Title: Porphyromonas gingivalis whole-cell proteome: bamH deletion strain versus wild type

In Bacteroidota, the β-barrel assembly machinery (BAM), which folds and inserts outer membrane β-barrel proteins, carries an extracellular dome built from four surface-exposed lipoproteins, BamH to BamK, in addition to the core BamA, BamD and BamG. BamH is one of these dome lipoproteins. Its deletion leaves the core complex intact but is thought to disturb the assembly of β-barrel proteins that pair with surface lipoproteins. Both strains were grown overnight in enriched tryptic soy broth and whole cells were analysed.

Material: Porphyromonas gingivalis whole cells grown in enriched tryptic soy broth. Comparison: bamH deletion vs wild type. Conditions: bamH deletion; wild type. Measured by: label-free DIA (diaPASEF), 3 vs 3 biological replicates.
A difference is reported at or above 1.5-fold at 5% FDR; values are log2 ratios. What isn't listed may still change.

Of 1471 proteins tested, 86 were higher and 128 lower in “bamH deletion” than in “wild type”.

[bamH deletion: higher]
• PGN_1188 – DUF4827 domain-containing protein — +4.4
• PGN_0193 – Putative polysaccharide deacetylase — +3.6
• rgpB – Gingipain R2 — +3.1
• PGN_1632 – Lipoprotein — +2.9
• porK – Por secretion system protein porK/gldK — +2.5
• PGN_1631 – Piutative DNA-binding protein histone-like family — +2.4
• PGN_0194 – MnmC-like methyltransferase domain-containing protein — +2.0
• PGN_1209 – Probable flavodoxin — +2.0
• porN – Por secretion system protein porN/gldN — +1.8
• PGN_1189 – Phosphoglucomutase/phosphomannomutase — +1.8
• PGN_0123 – T9SS C-terminal target domain-containing protein — +1.7
• PGN_0784 – Lipoprotein — +1.6
• hutI – Imidazolonepropionase — +1.6
• PGN_1633 – glutamate formimidoyltransferase — +1.6
• PGN_2091 – TPR domain protein — +1.5
• PGN_0120 – Thioredoxin domain-containing protein — +1.5
• PGN_1635 – Nucleoside transporter/FeoB GTPase Gate domain-containing protein — +1.5
• PGN_1637 – Putative methenyltetrahydrofolate cyclohydrolase — +1.5
• PGN_0942 – SGNH hydrolase-type esterase domain-containing protein — +1.4
• PGN_1638 – Histidine ammonia-lyase — +1.3
• PGN_1636 – Porin — +1.3
• PGN_1305 – Putative N-acetylmuramoyl-L-alanine amidase — +1.3
• PGN_0803 – Biopolymer transporter ExbD — +1.3
• PGN_0804 – Biopolymer transporter ExbD — +1.2
• PGN_2032 – Alpha-galactosidase — +1.2
• PGN_0783 – Putative DNA-binding protein histone-like family — +1.2
• PGN_1899 – Uncharacterized protein — +1.1
• PGN_0103 – Protein TonB — +1.1
• PGN_0448 – Putative ABC transporter ATP-binding protein — +1.1
• PGN_1313 – Sulfatase N-terminal domain-containing protein — +1.1
• ispF – 2-C-methyl-D-erythritol 2,4-cyclodiphosphate synthase — +1.1
• PGN_1507 – SH3b domain-containing protein — +1.0
• PGN_0485 – Lipocalin-like domain-containing protein — +1.0
• PGN_0446 – Putative ABC transporter ATP-binding protein — +1.0
• PGN_2078 – DUF2851 domain-containing protein — +1.0
• sov – Por secretion system protein sov/gliding motility protein SprA — +1.0
• porT – Por secretion system protein porT/sprT — +1.0
• PGN_0447 – Putative ABC transporter permease protein — +0.9
• PGN_1523 – Putative polysaccharide export outer membrane protein — +0.9
• PGN_1271 – Probable thioesterase superfamily protein — +0.9
• PGN_1106 – Periplasmic heavy metal sensor — +0.9
• PGN_1344 – ABC transporter permease — +0.9
• PGN_0274 – Putative RNA polymerase sigma-70 factor ECF subfamily — +0.9
• PGN_1346 – Putative transcriptional regulator — +0.9
• PGN_1343 – Probable ABC transporter ATP-binding protein — +0.9
• PGN_1837 – GLPGLI family protein — +0.9
• PGN_1089 – Probable methyltransferase — +0.8
• ruvA – Holliday junction branch migration complex subunit RuvA — +0.8
• PGN_0614 – DNA-binding protein histone-like family — +0.8
• PGN_1534 – Lipoprotein — +0.8
• menA – 1,4-dihydroxy-2-naphthoate octaprenyltransferase — +0.8
• PGN_1091 – Uncharacterized protein — +0.8
• PGN_1738 – Putative long-chain-fatty-acid-CoA ligase — +0.8
• PGN_0444 – Probable outer membrane efflux protein — +0.8
• coaX – Type III pantothenate kinase — +0.8
• PGN_0626 – Probable peptidoglycan glycosyltransferase FtsW — +0.8
• PGN_1642 – PG-0320-like C-terminal domain-containing protein — +0.8
• PGN_1190 – RNA methyltransferase — +0.7
• PGN_0102 – Transcriptional regulator — +0.7
• cobT – Nicotinate-nucleotide--dimethylbenzimidazole phosphoribosyltransferase — +0.7
• PGN_0449 – DUF6249 domain-containing protein — +0.7
• PGN_0486 – Outer membrane lipoprotein carrier protein LolA — +0.7
• tdk – Thymidine kinase — +0.7
• PGN_0809 – Protein TonB — +0.7
• PGN_0617 – LTD domain-containing protein — +0.7
• PGN_1875 – With phospholipase A2 — +0.7
• PGN_1352 – ClbS/DfsB family four-helix bundle protein — +0.7
• PGN_0445 – Membrane fusion efflux protein — +0.7
• PGN_0973 – Bacterial surface antigen (D15) domain-containing protein — +0.7
• porW – Por secretion system protein porW/sprE — +0.7
• PGN_1348 – Putative auto-transporter adhesin head GIN domain-containing protein — +0.7
• PGN_1317 – Gliding motility protein — +0.7
• PGN_1061 – Uncharacterized protein — +0.7
• PGN_0297 – Outer membrane protein beta-barrel domain-containing protein — +0.7
• PGN_1345 – ABC transporter permease — +0.6
• PGN_0260 – Lipoprotein — +0.6
• PGN_1554 – Uncharacterized protein — +0.6
• PGN_0798 – Peptidase M48 domain-containing protein — +0.6
• PGN_0021 – Probable hydrolase — +0.6
• porL – Por secretion system protein porL/gldL — +0.6
• PGN_0668 – RNA-binding protein — +0.6
• ugdA – UDP-glucose 6-dehydrogenase — +0.6
• PGN_1314 – DNA 3'-5' helicase — +0.6
• ribH – 6,7-dimethyl-8-ribityllumazine synthase — +0.6
• PGN_0777 – Probable glycosyl transferase — +0.6
• PGN_0361 – Putative glycosyl transferase family 2 — +0.6

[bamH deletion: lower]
• PGN_0558 – HmuY protein — -5.2
• hmuR – TonB-dependent receptor HmuR — -5.0
• PGN_0556 – Putative cobalamin biosynthesis-related protein — -4.1
• PGN_1623 – Uncharacterized protein — -4.0
• PGN_1476 – T9SS C-terminal target domain-containing protein — -3.7
• PGN_0152 – Immunoreactive 61 kDa antigen — -3.1
• PGN_1791 – Flavodoxin — -2.9
• PGN_1304 – Mce/MlaD domain-containing protein — -2.8
• PGN_0946 – SSD domain-containing protein — -2.6
• PGN_0945 – Probable transcriptional regulator — -2.4
• PGN_0948 – Porin — -2.3
• PGN_0659 – 35 kDa hemin binding protein — -2.2
• PGN_0795 – Fibronectin type-III domain-containing protein — -2.1
• PGN_0949 – ABC transporter ATP-binding protein — -2.1
• PGN_0233 – Glycosyl transferase — -1.9
• PGN_0950 – ABC transporter ATP-binding protein — -1.9
• PGN_0656 – Uncharacterized protein — -1.9
• PGN_0890 – Putative TonB-dependent outer membrane receptor protein — -1.8
• PGN_0683 – TonB-linked receptor Tlr — -1.8
• PGN_0657 – Lipoprotein — -1.7
• hagA – Hemagglutinin protein HagA — -1.7
• PGN_0969 – Uncharacterized protein — -1.6
• PGN_0088 – Putative transcriptional regulator — -1.5
• PGN_0898 – Probable peptidylarginine deiminase — -1.5
• PGN_0852 – Immunoreactive 47 kDa antigen — -1.5
• traI – Putative conserved protein found in conjugate transposon TraI — -1.4
• PGN_0758 – PEGA domain-containing protein — -1.4
• PGN_1321 – Secretion system C-terminal sorting domain-containing protein — -1.4
• rgpA – Gingipain R1 — -1.4
• PGN_0970 – Putative RNA polymerase sigma-70 factor ECF subfamily — -1.3
• PGN_0129 – DUF3575 domain-containing protein — -1.2
• PGN_2065 – Putative Lys-and Rgp-gingipain domain protein — -1.2
• PGN_1115 – Putative hemagglutinin — -1.2
• PGN_0128 – Immunoreactive 53 kDa antigen — -1.2
• PGN_0693 – Secretion system C-terminal sorting domain-containing protein — -1.2
• ybeY – Endoribonuclease YbeY — -1.2
• PGN_0488 – Thioredoxin domain-containing protein — -1.1
• PGN_2014 – Cation efflux system protein — -1.1
• tpx – Thiol peroxidase — -1.1
• PGN_1416 – Probable lysyl endopeptidase — -1.1
• fimA – Major fimbrium subunit FimA type-1 — -1.1
• PGN_1264 – Uncharacterized protein — -1.0
• PGN_0492 – Cation-transporting ATPase — -1.0
• PGN_0458 – T9SS C-terminal target domain-containing protein — -1.0
• PGN_1422 – Putative partial DNA-binding protein histone-like family — -1.0
• PGN_0076 – Putative mobilization protein TraG family — -1.0
• PGN_2013 – Cation efflux system protein — -1.0
• PGN_1694 – Putative alanyl dipeptidyl peptidase — -1.0
• PGN_0061 – DUF3989 domain-containing protein — -1.0
• PGN_0174 – Probable transcriptional regulator AraC family — -1.0
• aroC – Chorismate synthase — -1.0
• PGN_0722 – Hemerythrin-like domain-containing protein — -1.0
• PGN_0637 – Putative heat shock-related protease htrA protein — -1.0
• PGN_1988 – Thioredoxin domain-containing protein — -0.9
• PGN_0968 – DUF4252 domain-containing protein — -0.9
• kgp – Lys-gingipain — -0.9
• PGN_1977 – DUF4294 domain-containing protein — -0.9
• PGN_0322 – Outer membrane protein beta-barrel domain-containing protein — -0.9
• PGN_0787 – Mpv17 / PMP22 family protein — -0.9
• PGN_0176 – DUF4494 domain-containing protein — -0.9
• PGN_1978 – START-like domain-containing protein — -0.9
• mfa3 – Minor fimbrium tip subunit Mfa3 — -0.9
• PGN_2012 – Outer membrane efflux protein — -0.9
• PGN_1547 – Putative auto-transporter adhesin head GIN domain-containing protein — -0.9
• PGN_2080 – GLUG domain-containing protein — -0.9
• PGN_1830 – Putative TonB-dependent receptor — -0.9
• PGN_0175 – Pyridoxal phosphate homeostasis protein — -0.9
• wbpB – Lipopolysaccharide biosynthesis protein WbpB — -0.8
• fimS – histidine kinase — -0.8
• PGN_2029 – Putative carbohydrate metabolism domain-containing protein — -0.8
• PGN_0229 – Putative DNA-binding protein histone-like family — -0.8
• PGN_0335 – PKD domain-containing protein — -0.8
• PGN_0741 – TonB-dependent receptor — -0.8
• batC – Probable aerotolerance-related exported protein BatC — -0.8
• mfa2 – Minor fimbrium anchoring subunit Mfa2 — -0.8
• PGN_1459 – YicC family protein — -0.8
• PGN_1994 – Phage holin family protein — -0.8
• PGN_0704 – Putative tonB-linked outer membrane receptor — -0.8
• PGN_1032 – Uncharacterized protein — -0.8
• PGN_1682 – Probable ABC transporter permease protein — -0.8
• PGN_1930 – Type III-B CRISPR module RAMP protein Cmr4 — -0.8
• PGN_0654 – Lipoprotein — -0.8
• PGN_1953 – TonB-dependent outer membrane receptor — -0.8
• PGN_0291 – Minor fimbrium subunit Mfa5 — -0.8
• PGN_1992 – Putative helicase — -0.8
• PGN_0718 – Putative ABC transporter permease protein — -0.7
• PGN_1175 – Putative enoyl-CoA hydratase — -0.7
• PGN_0836 – Outer membrane protein beta-barrel domain-containing protein — -0.7
• mfa1 – Minor fimbrium subunit Mfa1 — -0.7
• PGN_0380 – Partial ROK family transcriptional repressor with glucose kinase domain — -0.7
• PGN_0721 – Putative ABC transporter ATP-binding protein — -0.7
• PGN_0406 – Alpha-mannosidase — -0.7
• prtT – Trypsin like proteinase PrtT — -0.7
• PGN_0303 – Putative zinc protease — -0.7
• PGN_0307 – Hydrolase TatD — -0.7
• PGN_1976 – DUF5117 domain-containing protein — -0.7
• ragB – Receptor antigen B — -0.7
• PGN_0860 – Porin — -0.7
• PGN_1892 – Phosphate transporter — -0.7
• gmk – Guanylate kinase — -0.7
• PGN_1688 – Putative ribose 5-phosphate isomerase B — -0.7
• PGN_1326 – DUF308 domain-containing protein — -0.7
• PGN_1928 – Type III-B CRISPR module RAMP protein Cmr6 — -0.7
• PGN_0606 – Glucosamine-6-phosphate isomerase — -0.7
• PGN_0604 – Ferritin — -0.7
• ragA – Receptor antigen A — -0.6
• lpxC – Multifunctional fusion protein — -0.6
• PGN_1606 – Uncharacterized protein — -0.6
• PGN_1010 – DUF5020 domain-containing protein — -0.6
• PGN_1721 – 8-amino-7-oxononanoate synthase — -0.6
• PGN_1772 – 1,4-alpha-glucan branching enzyme — -0.6
• PGN_0729 – Outer membrane protein 41 — -0.6
• PGN_0531 – Putative von Willebrand factor type A — -0.6
• PGN_1995 – YtxH domain-containing protein — -0.6
• PGN_0301 – Cationic outer membrane protein OmpH — -0.6
• PGN_1232 – Thioredoxin reductase — -0.6
• cas1 – CRISPR-associated endonuclease Cas1 — -0.6
• mscL – Large-conductance mechanosensitive channel — -0.6
• PGN_0532 – Magnesium chelatase subunit I — -0.6
• PGN_1105 – Peptidyl-prolyl cis-trans isomerase — -0.6
• PGN_0530 – Protein BatD — -0.6
• PGN_0295 – C-terminal domain of Arg-and Lys-gingipain proteinase — -0.6
• PGN_0151 – DUF3108 domain-containing protein — -0.6
• PGN_1490 – Cobalt-precorrin-2 C(20)-methyltransferase — -0.6
• def – Peptide deformylase — -0.6
• PGN_1933 – Uncharacterized protein — -0.6

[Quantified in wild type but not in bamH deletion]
• PGN_0554 – MotA/TolQ/ExbB proton channel domain-containing protein — 3/3 replicates
• PGN_1622 – Uncharacterized protein — 3/3 replicates

The haem uptake system is hit hardest: the surface lipoprotein HmuY and its TonB-dependent receptor HmuR fall more than 30-fold, and neighbouring genes PGN_0554 and PGN_0556 drop as well, alongside several other TonB-dependent receptors and outer membrane proteins. Type IX secretion components PorK and PorN and the gingipain RgpB increase, while RgpA and HagA decrease. The comparison is a single deletion strain against its parent, so some changes may be indirect.